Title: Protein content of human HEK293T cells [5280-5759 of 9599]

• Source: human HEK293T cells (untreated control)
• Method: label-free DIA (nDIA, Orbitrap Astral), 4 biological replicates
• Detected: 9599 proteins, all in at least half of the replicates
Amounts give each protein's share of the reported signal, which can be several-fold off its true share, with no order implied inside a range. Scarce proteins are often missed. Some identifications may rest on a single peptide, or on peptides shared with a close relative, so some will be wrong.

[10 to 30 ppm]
gene	name
AAGAB	Alpha- and gamma-adaptin-binding protein p34
ABCB8	Mitochondrial potassium channel ATP-binding subunit
ABHD6	Monoacylglycerol lipase ABHD6
ACAD8	Isobutyryl-CoA dehydrogenase, mitochondrial
ACOX3	Peroxisomal acyl-coenzyme A oxidase 3
ACTR1B	Beta-centractin
ACTR5	Actin-related protein 5
AGPAT2	1-acyl-sn-glycerol-3-phosphate acyltransferase beta
AIF1L	Allograft inflammatory factor 1-like
AMMECR1	Nuclear protein AMMECR1
ANGEL2	Protein angel homolog 2
ANKRD1	Ankyrin repeat domain-containing protein 1
ANKRD10	Ankyrin repeat domain-containing protein 10
ANKRD27	Ankyrin repeat domain-containing protein 27
ANKRD40CL	Putative ANKRD40 C-terminal-like protein
AP3S2	AP-3 complex subunit sigma-2
AP4B1	AP-4 complex subunit beta-1
AP5S1	AP-5 complex subunit sigma-1
APC	Adenomatous polyposis coli protein
ARB2A	Cotranscriptional regulator ARB2A
ARHGAP12	Rho GTPase-activating protein 12
ARHGEF10	Rho guanine nucleotide exchange factor 10
ARHGEF12	Rho guanine nucleotide exchange factor 12
ARHGEF40	Rho guanine nucleotide exchange factor 40
ARID3B	AT-rich interactive domain-containing protein 3B
ARK2N	Protein ARK2N
ARL5B	ADP-ribosylation factor-like protein 5B
ARMC9	LisH domain-containing protein ARMC9
ARNT	Aryl hydrocarbon receptor nuclear translocator
ARRDC1	Arrestin domain-containing protein 1
ASMTL	Probable bifunctional dTTP/UTP pyrophosphatase/methyltransferase protein
ATG12	Ubiquitin-like protein ATG12
ATG2A	Autophagy-related protein 2 homolog A
ATG4A	Cysteine protease ATG4A
ATL1	Atlastin-1
ATN1	Atrophin-1
ATP11C	Phospholipid-transporting ATPase IG
ATPAF2	ATP synthase mitochondrial F1 complex assembly factor 2
B4GAT1	Beta-1,4-glucuronyltransferase 1
BCAR1	Breast cancer anti-estrogen resistance protein 1
BCL2L1	Bcl-2-like protein 1
BCL7C	B-cell CLL/lymphoma 7 protein family member C
BCOR	BCL-6 corepressor
BET1	BET1 homolog
BICD1	Protein bicaudal D homolog 1
BIRC2	Baculoviral IAP repeat-containing protein 2
BOD1	Biorientation of chromosomes in cell division protein 1
BORCS7	BLOC-1-related complex subunit 7
BRD9	Bromodomain-containing protein 9
BRMS1L	Breast cancer metastasis-suppressor 1-like protein
BSDC1	BSD domain-containing protein 1
BTD	Biotinidase
C14orf119	Uncharacterized protein C14orf119
C18orf21	UPF0711 protein C18orf21
C19orf25	UPF0449 protein C19orf25
C6orf120	UPF0669 protein C6orf120
CAMKK2	Calcium/calmodulin-dependent protein kinase kinase 2
CAMLG	Guided entry of tail-anchored proteins factor CAMLG
CANT1	Soluble calcium-activated nucleotidase 1
CAPN15	Calpain-15
CC2D2A	Coiled-coil and C2 domain-containing protein 2A
CCDC117	Coiled-coil domain-containing protein 117
CCDC174	Coiled-coil domain-containing protein 174
CCDC88A	Girdin
CCDC88C	Protein Daple
CCDC91	Coiled-coil domain-containing protein 91
CCNH	Cyclin-H
CDC20	Cell division cycle protein 20 homolog
CDCA7L	Cell division cycle-associated 7-like protein
CDKN2C	Cyclin-dependent kinase 4 inhibitor C
CDS2	Phosphatidate cytidylyltransferase 2
CENPE	Centromere-associated protein E
CENPH	Centromere protein H
CENPM	Centromere protein M
CENPW	Centromere protein W
CEP192	Centrosomal protein of 192 kDa
CEP350	Centrosome-associated protein 350
CEP97	Centrosomal protein of 97 kDa
CERS6	Ceramide synthase 6
CFAP36	Cilia- and flagella-associated protein 36
CHCHD6	MICOS complex subunit MIC25
CHCHD7	Coiled-coil-helix-coiled-coil-helix domain-containing protein 7
CHEK2	Serine/threonine-protein kinase Chk2
CHMP7	Charged multivesicular body protein 7
CIAO3	Cytosolic iron-sulfur assembly component 3
CKAP2L	Cytoskeleton-associated protein 2-like
CKMT2	Creatine kinase S-type, mitochondrial
CLK2	Dual specificity protein kinase CLK2
CLMN	Calmin
CLN5	Bis(monoacylglycero)phosphate synthase CLN5
CLSPN	Claspin
CMTM3	CKLF-like MARVEL transmembrane domain-containing protein 3
COL18A1	Collagen alpha-1(XVIII) chain
COMMD1	COMM domain-containing protein 1
CPNE8	Copine-8
CRADD	Death domain-containing protein CRADD
CRBN	Protein cereblon
CRYGD	Gamma-crystallin D
CSPG4	Chondroitin sulfate proteoglycan 4
CTIF	CBP80/20-dependent translation initiation factor
CTSK	Cathepsin K
CWC25	Pre-mRNA-splicing factor CWC25 homolog
CYB5R4	Cytochrome b5 reductase 4
DAB2	Disabled homolog 2
DAGLB	Diacylglycerol lipase-beta
DCAF16	DDB1- and CUL4-associated factor 16
DDHD1	Phospholipase DDHD1
DDHD2	Triacylglycerol hydrolase DDHD2
DDX12P	Putative ATP-dependent DNA helicase DDX12
DDX60	Probable ATP-dependent RNA helicase DDX60
DEF6	Differentially expressed in FDCP 6 homolog
DENND4A	C-myc promoter-binding protein
DGKA	Diacylglycerol kinase alpha
DHRS11	Dehydrogenase/reductase SDR family member 11
DHX35	Probable ATP-dependent RNA helicase DHX35
DIP2A	Disco-interacting protein 2 homolog A
DMAC2	Distal membrane-arm assembly complex protein 2
DNAH1	Dynein axonemal heavy chain 1
DOCK11	Dedicator of cytokinesis protein 11
DOCK8	Dedicator of cytokinesis protein 8
DOCK9	Dedicator of cytokinesis protein 9
DROSHA	Ribonuclease 3
DUSP9	Dual specificity protein phosphatase 9
DYM	Dymeclin
DYNC2I2	Cytoplasmic dynein 2 intermediate chain 2
EBAG9	Receptor-binding cancer antigen expressed on SiSo cells
EEF1AKMT4	EEF1A lysine methyltransferase 4
ELAC1	Zinc phosphodiesterase ELAC protein 1
ELF2	ETS-related transcription factor Elf-2
ELOVL1	Very long chain fatty acid elongase 1
ELOVL5	Very long chain fatty acid elongase 5
ENGASE	Cytosolic endo-beta-N-acetylglucosaminidase
ENPP1	Ectonucleotide pyrophosphatase/phosphodiesterase family member 1
ENPP4	Bis(5'-adenosyl)-triphosphatase ENPP4
EP300	Histone acetyltransferase p300
EPB41L1	Band 4.1-like protein 1
EPHB4	Ephrin type-B receptor 4
EPPK1	Epiplakin
ESPL1	Separin
EVL	Ena/VASP-like protein
FAM210A	Protein FAM210A
FAM241A	Uncharacterized protein FAM241A
FAM98C	Protein FAM98C
FARS2	Phenylalanine--tRNA ligase, mitochondrial
FASTKD1	FAST kinase domain-containing protein 1, mitochondrial
FBRS	Probable fibrosin-1
FBXL19	F-box/LRR-repeat protein 19
FBXO21	F-box only protein 21
FCHO2	F-BAR domain only protein 2
FERMT1	Fermitin family homolog 1
FGFR2	Fibroblast growth factor receptor 2
FLCN	Folliculin
FNBP1	Formin-binding protein 1
FOXP4	Forkhead box protein P4
FPGT	Fucose-1-phosphate guanylyltransferase
FRA10AC1	Protein FRA10AC1
FRYL	Protein furry homolog-like
FSTL1	Follistatin-related protein 1
GAMT	Guanidinoacetate N-methyltransferase
GEN1	Flap endonuclease GEN homolog 1
GGT7	Glutathione hydrolase 7
GLB1L2	Beta-galactosidase-1-like protein 2
GNG7	Guanine nucleotide-binding protein G(I)/G(S)/G(O) subunit gamma-7
GOLGA5	Golgin subfamily A member 5
GPN3	GPN-loop GTPase 3
GSTA4	Glutathione S-transferase A4
GTF2A2	Transcription initiation factor IIA subunit 2
GUF1	Translation factor GUF1, mitochondrial
GULP1	PTB domain-containing engulfment adapter protein 1
GXYLT1	Glucoside xylosyltransferase 1
GZF1	GDNF-inducible zinc finger protein 1
H2BC20P/H2BC19P	Putative histone H2B type 2-C
HAUS1	HAUS augmin-like complex subunit 1
HAUS2	HAUS augmin-like complex subunit 2
HCK	Tyrosine-protein kinase HCK
HDAC3	Histone deacetylase 3
HERC5	E3 ISG15--protein ligase HERC5
HINT3	Adenosine 5'-monophosphoramidase HINT3
HIVEP3	Transcription factor HIVEP3
HOXD13	Homeobox protein Hox-D13
HSD17B7	3-keto-steroid reductase/17-beta-hydroxysteroid dehydrogenase 7
HSP90AB4P	Putative heat shock protein HSP 90-beta 4
HYCC1	Hyccin
IFIT1	Antiviral innate immune response effector IFIT1
IFRD1	Interferon-related developmental regulator 1
IFT81	Intraflagellar transport protein 81 homolog
IGSF1	Immunoglobulin superfamily member 1
IGSF3	Immunoglobulin superfamily member 3
INO80E	INO80 complex subunit E
INPP4A	Inositol polyphosphate-4-phosphatase type I A
IPO13	Importin-13
IQSEC1	IQ motif and SEC7 domain-containing protein 1
ISG20L2	Interferon-stimulated 20 kDa exonuclease-like 2
ITGA1	Integrin alpha-1
ITGA4	Integrin alpha-4
JMJD4	2-oxoglutarate and iron-dependent oxygenase JMJD4
KAT2A	Histone acetyltransferase KAT2A
KATNB1	Katanin p80 WD40 repeat-containing subunit B1
KCT2	Keratinocyte-associated transmembrane protein 2
KCTD15	BTB/POZ domain-containing protein KCTD15
KDM1B	Lysine-specific histone demethylase 2
KDM5A	Lysine-specific demethylase 5A
KDM6A	Lysine-specific demethylase 6A
KIF16B	Kinesin-like protein KIF16B
KIF7	Kinesin-like protein KIF7
KLHL9	Kelch-like protein 9
KMT2D	Histone-lysine N-methyltransferase 2D
KNL1	Outer kinetochore KNL1 complex subunit KNL1
KRT13	Keratin, type I cytoskeletal 13
KYAT1	Kynurenine--oxoglutarate transaminase 1
LDB1	LIM domain-binding protein 1
LIMD2	LIM domain-containing protein 2
LMO7	LIM domain only protein 7
LPCAT4	Lysophospholipid acyltransferase LPCAT4
LRRC8C	Volume-regulated anion channel subunit LRRC8C
LYRM2	LYR motif-containing protein 2
LZTR1	Leucine-zipper-like transcriptional regulator 1
MALT1	Mucosa-associated lymphoid tissue lymphoma translocation protein 1
MAN1A2	Mannosyl-oligosaccharide 1,2-alpha-mannosidase IB
MAN1B1	Endoplasmic reticulum mannosyl-oligosaccharide 1,2-alpha-mannosidase
MAP4K2	Mitogen-activated protein kinase kinase kinase kinase 2
MAPK8	Mitogen-activated protein kinase 8
MASTL	Serine/threonine-protein kinase greatwall
MB21D2	Nucleotidyltransferase MB21D2
MBOAT2	Membrane-bound glycerophospholipid O-acyltransferase 2
MCM9	DNA helicase MCM9
MCUR1	Mitochondrial calcium uniporter regulator 1
MED28	Mediator of RNA polymerase II transcription subunit 28
MED6	Mediator of RNA polymerase II transcription subunit 6
MEF2D	Myocyte-specific enhancer factor 2D
MET	Hepatocyte growth factor receptor
METTL14	N(6)-adenosine-methyltransferase non-catalytic subunit METTL14
METTL9	Protein-L-histidine N-pros-methyltransferase
MFSD9	Major facilitator superfamily domain-containing protein 9
MICAL1	[F-actin]-monooxygenase MICAL1
MICU2	Calcium uptake protein 2, mitochondrial
MINK1	Misshapen-like kinase 1
MLLT11	Protein AF1q
MMACHC	Cyanocobalamin reductase / alkylcobalamin dealkylase
MOSPD2	Motile sperm domain-containing protein 2
MRPL32	Large ribosomal subunit protein bL32m
MSMO1	Methylsterol monooxygenase 1
MT-ND4	NADH-ubiquinone oxidoreductase chain 4
MTF2	Metal-response element-binding transcription factor 2
MTFR1L	Mitochondrial fission regulator 1-like
MTG2	Mitochondrial ribosome-associated GTPase 2
MTHFSD	Methenyltetrahydrofolate synthase domain-containing protein
MTMR12	Myotubularin-related protein 12
MTMR9	Myotubularin-related protein 9
MTRR	Methionine synthase reductase
MYO1F	Unconventional myosin-If
NAB1	NGFI-A-binding protein 1
NAGLU	Alpha-N-acetylglucosaminidase
NANP	N-acylneuraminate-9-phosphatase
NAXD	ATP-dependent (S)-NAD(P)H-hydrate dehydratase
NCOA2	Nuclear receptor coactivator 2
NCOR2	Nuclear receptor corepressor 2
NDUFA1	NADH dehydrogenase [ubiquinone] 1 alpha subcomplex subunit 1
NDUFAF5	Arginine-hydroxylase NDUFAF5, mitochondrial
NDUFC1	NADH dehydrogenase [ubiquinone] 1 subunit C1, mitochondrial
NDUFV3	NADH dehydrogenase [ubiquinone] flavoprotein 3, mitochondrial
NEPRO	Nucleolus and neural progenitor protein
NF2	Merlin
NFIB	Nuclear factor 1 B-type
NFKBIB	NF-kappa-B inhibitor beta
NGRN	Neugrin
NHEJ1	Non-homologous end-joining factor 1
NLRX1	NLR family member X1
NMRAL1	NmrA-like family domain-containing protein 1
NOTCH1	Neurogenic locus notch homolog protein 1
NPC2	NPC intracellular cholesterol transporter 2
NRCAM	Neuronal cell adhesion molecule
NSL1	Kinetochore-associated protein NSL1 homolog
NSMCE1	Non-structural maintenance of chromosomes element 1 homolog
NSRP1	Nuclear speckle splicing regulatory protein 1
NTHL1	Endonuclease III-like protein 1
NUBPL	Iron-sulfur cluster transfer protein NUBPL
OASL	2'-5'-oligoadenylate synthase-like protein
ODF2L	Protein BCAP
OS9	Protein OS-9
OSBPL2	Oxysterol-binding protein-related protein 2
OSBPL5	Oxysterol-binding protein-related protein 5
OSGEPL1	tRNA N6-adenosine threonylcarbamoyltransferase, mitochondrial
OVCA2	Esterase OVCA2
PARL	Presenilin-associated rhomboid-like protein, mitochondrial
PARP4	Protein mono-ADP-ribosyltransferase PARP4
PCGF2	Polycomb group RING finger protein 2
PDP1	[Pyruvate dehydrogenase [acetyl-transferring]]-phosphatase 1, mitochondrial
PEX16	Peroxisomal membrane protein PEX16
PHAF1	Phagosome assembly factor 1
PHKA2	Phosphorylase b kinase regulatory subunit alpha, liver isoform
PHKB	Phosphorylase b kinase regulatory subunit beta
PHLDB1	Pleckstrin homology-like domain family B member 1
PHYKPL	5-phosphohydroxy-L-lysine phospho-lyase
PI4K2B	Phosphatidylinositol 4-kinase type 2-beta
PIAS2	E3 SUMO-protein ligase PIAS2
PKIG	cAMP-dependent protein kinase inhibitor gamma
PKP4	Plakophilin-4
PLEKHF1	Pleckstrin homology domain-containing family F member 1
PLEKHG3	Pleckstrin homology domain-containing family G member 3
PNISR	Arginine/serine-rich protein PNISR
POLB	DNA polymerase beta
POLR2J	DNA-directed RNA polymerase II subunit RPB11-a
POP5	Ribonuclease P/MRP protein subunit POP5
PPOX	Protoporphyrinogen oxidase
PPP1R13L	RelA-associated inhibitor
PPP1R2	Protein phosphatase inhibitor 2
PPP1R21	Protein phosphatase 1 regulatory subunit 21
PPP1R9A	Neurabin-1
PPP6R2	Serine/threonine-protein phosphatase 6 regulatory subunit 2
PRAME	Melanoma antigen preferentially expressed in tumors
PRKCB	Protein kinase C beta type
PRMT6	Protein arginine N-methyltransferase 6
PRPF18	Pre-mRNA-splicing factor 18
PSMB9	Proteasome subunit beta type-9
PSMG4	Proteasome assembly chaperone 4
PSRC1	Proline/serine-rich coiled-coil protein 1
PTGR2	Prostaglandin reductase 2
PTPN13	Tyrosine-protein phosphatase non-receptor type 13
PTPRG	Receptor-type tyrosine-protein phosphatase gamma
PTPRK	Receptor-type tyrosine-protein phosphatase kappa
PTPRS	Receptor-type tyrosine-protein phosphatase S
PURG	Purine-rich element-binding protein gamma
PXDN	Peroxidasin homolog
PXK	PX domain-containing protein kinase-like protein
PYGO2	Pygopus homolog 2
R3HDM1	R3H domain-containing protein 1
RABGAP1L	Rab GTPase-activating protein 1-like
RAD51	DNA repair protein RAD51 homolog 1
RAI1	Retinoic acid-induced protein 1
RALGAPA1	Ral GTPase-activating protein subunit alpha-1
RAMAC	RNA guanine-N7 methyltransferase activating subunit
RAPGEF2	Rap guanine nucleotide exchange factor 2
RAPGEF6	Rap guanine nucleotide exchange factor 6
RAVER2	Ribonucleoprotein PTB-binding 2
RBMS2	RNA-binding motif, single-stranded-interacting protein 2
RCCD1	RCC1 domain-containing protein 1
RCE1	CAAX prenyl protease 2
RECQL4	ATP-dependent DNA helicase Q4
REEP3	Receptor expression-enhancing protein 3
REL	Proto-oncogene c-Rel
RHBDD2	Rhomboid domain-containing protein 2
RHBDF2	Inactive rhomboid protein 2
RILPL1	RILP-like protein 1
RLIG1	RNA ligase 1
RNF113A	E3 ubiquitin-protein ligase RNF113A
RNF169	E3 ubiquitin-protein ligase RNF169
RNF220	E3 ubiquitin-protein ligase RNF220
RPAIN	RPA-interacting protein
RPP14	Ribonuclease P protein subunit p14
RPP25	Ribonuclease P protein subunit p25
RPP25L	Ribonuclease P protein subunit p25-like protein
RPS6KA2	Ribosomal protein S6 kinase alpha-2
RREB1	Ras-responsive element-binding protein 1
RXRA	Retinoic acid receptor RXR-alpha
SAC3D1	SAC3 domain-containing protein 1
SACS	Sacsin
SAMD9	Sterile alpha motif domain-containing protein 9
SAPCD2	Suppressor APC domain-containing protein 2
SBF1	Myotubularin-related protein 5
SCARF2	Scavenger receptor class F member 2
SCYL3	Protein-associating with the carboxyl-terminal domain of ezrin
SDR39U1	Epimerase family protein SDR39U1
SEC11C	Signal peptidase complex catalytic subunit SEC11C
SELENOO	Protein adenylyltransferase SelO, mitochondrial
SEMA4C	Semaphorin-4C
SFN	14-3-3 protein sigma
SHCBP1	SHC SH2 domain-binding protein 1
SHKBP1	SH3KBP1-binding protein 1
SIKE1	Suppressor of IKBKE 1
SINHCAF	SIN3-HDAC complex-associated factor
SIRT3	NAD-dependent protein deacetylase sirtuin-3, mitochondrial
SKA3	Spindle and kinetochore-associated protein 3
SLC12A7	Solute carrier family 12 member 7
SLC15A4	Solute carrier family 15 member 4
SLC1A3	Excitatory amino acid transporter 1
SLC1A4	Neutral amino acid transporter A
SLC27A3	Long-chain fatty acid transport protein 3
SLC35E1	Solute carrier family 35 member E1
SLC35F6	Solute carrier family 35 member F6
SLITRK5	SLIT and NTRK-like protein 5
SMAD5	Mothers against decapentaplegic homolog 5
SMARCA2	SWI/SNF-related matrix-associated actin-dependent regulator of chromatin subfamily A member 2
SMG6	Telomerase-binding protein EST1A
SMG9	Nonsense-mediated mRNA decay factor SMG9
SMUG1	Single-strand selective monofunctional uracil DNA glycosylase
SNTB1	Beta-1-syntrophin
SNUPN	Snurportin-1
SNX11	Sorting nexin-11
SNX30	Sorting nexin-30
SORL1	Sortilin-related receptor
SP1	Transcription factor Sp1
SP3	Transcription factor Sp3
SPG11	Spatacsin
SPG7	Mitochondrial inner membrane m-AAA protease component paraplegin
SQLE	Squalene monooxygenase
SRR	Serine racemase
SSH3	Protein phosphatase Slingshot homolog 3
STARD3NL	STARD3 N-terminal-like protein
STBD1	Starch-binding domain-containing protein 1
STK11IP	Serine/threonine-protein kinase 11-interacting protein
STK38L	Serine/threonine-protein kinase 38-like
STX16	Syntaxin-16
STX18	Syntaxin-18
STXBP6	Syntaxin-binding protein 6
SUFU	Suppressor of fused homolog
SUOX	Sulfite oxidase, mitochondrial
SVIL	Supervillin
TADA1	Transcriptional adapter 1
TADA3	Transcriptional adapter 3
TAF1C	TATA box-binding protein-associated factor RNA polymerase I subunit C
TAF4	Transcription initiation factor TFIID subunit 4
TAF6L	TAF6-like RNA polymerase II p300/CBP-associated factor-associated factor 65 kDa subunit 6L
TANC1	Protein TANC1
TBC1D17	TBC1 domain family member 17
TBC1D2B	TBC1 domain family member 2B
TBCEL	Tubulin-specific chaperone cofactor E-like protein
TDRD3	Tudor domain-containing protein 3
TEAD1	Transcriptional enhancer factor TEF-1
TEX261	Protein TEX261
TGIF1	Homeobox protein TGIF1
THAP12	52 kDa repressor of the inhibitor of the protein kinase
THTPA	Thiamine-triphosphatase
TLCD4	TLC domain-containing protein 4
TMED3	Transmembrane emp24 domain-containing protein 3
TMEM135	Transmembrane protein 135
TMEM38B	Trimeric intracellular cation channel type B
TMEM9	Proton-transporting V-type ATPase complex assembly regulator TMEM9
TNRC6B	Trinucleotide repeat-containing gene 6B protein
TOP3A	DNA topoisomerase 3-alpha
TOPBP1	DNA topoisomerase 2-binding protein 1
TPPP3	Tubulin polymerization-promoting protein family member 3
TRAPPC12	Trafficking protein particle complex subunit 12
TRAPPC8	Trafficking protein particle complex subunit 8
TRIO	Triple functional domain protein
TSSC4	U5 small nuclear ribonucleoprotein TSSC4
TTC21B	Tetratricopeptide repeat protein 21B
TUBA4A	Tubulin alpha-4A chain
TWNK	Twinkle mtDNA helicase
TYW5	tRNA wybutosine-synthesizing protein 5
UBE2D1	Ubiquitin-conjugating enzyme E2 D1
UBE2L6	Ubiquitin/ISG15-conjugating enzyme E2 L6
UBL7	Ubiquitin-like protein 7
UBN2	Ubinuclein-2
UQCC3	Ubiquinol-cytochrome-c reductase complex assembly factor 3
UQCR11	Cytochrome b-c1 complex subunit 10
USP22	Ubiquitin carboxyl-terminal hydrolase 22
USP25	Ubiquitin carboxyl-terminal hydrolase 25
UTP23	rRNA-processing protein UTP23 homolog
VMA12	Vacuolar ATPase assembly protein VMA12
VPS37C	Vacuolar protein sorting-associated protein 37C
VPS39	Vam6/Vps39-like protein
VPS41	Vacuolar protein sorting-associated protein 41 homolog
VTI1A	Vesicle transport through interaction with t-SNAREs homolog 1A
WDR45	WD repeat domain phosphoinositide-interacting protein 4
WDR54	WD repeat-containing protein 54
WDR89	WD repeat-containing protein 89
XIAP	E3 ubiquitin-protein ligase XIAP
YAE1	Protein YAE1 homolog
YBEY	Endoribonuclease YbeY
YOD1	Ubiquitin thioesterase OTU1
ZBTB33	Transcriptional regulator Kaiso
ZBTB40	Zinc finger and BTB domain-containing protein 40
ZDHHC5	Palmitoyltransferase ZDHHC5
ZEB1	Zinc finger E-box-binding homeobox 1
ZFAND1	AN1-type zinc finger protein 1
ZFP30	Zinc finger protein 30 homolog
ZFP36L2	mRNA decay activator protein ZFP36L2
ZFPL1	Zinc finger protein-like 1
ZFYVE1	Zinc finger FYVE domain-containing protein 1
ZMYM1	Zinc finger MYM-type protein 1
ZNF106	Zinc finger protein 106
ZNF148	Zinc finger protein 148
ZNF384	Zinc finger protein 384
ZNF428	Zinc finger protein 428
ZNF512B	Zinc finger protein 512B
ZNF609	Zinc finger protein 609
ZNF644	Zinc finger protein 644
ZNF706	Zinc finger protein 706
ZSWIM8	Zinc finger SWIM domain-containing protein 8